Title: I79_019273 – Mitochondrial-processing peptidase subunit alpha in Cricetulus griseus

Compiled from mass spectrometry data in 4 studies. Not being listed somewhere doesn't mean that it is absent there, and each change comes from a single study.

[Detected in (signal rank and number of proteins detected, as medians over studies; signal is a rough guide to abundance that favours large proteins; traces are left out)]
CHO-K1GS cells	no. 610 of 4700 (1 study)
CHO-K1 cells	no. 1800 of 4400 (3 studies, 1300 to 1900)

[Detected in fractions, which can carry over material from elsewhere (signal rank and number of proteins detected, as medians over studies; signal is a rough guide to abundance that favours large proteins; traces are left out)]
CHO cells, subcellular fractions pooled	no. 900 of 4600 (1 study)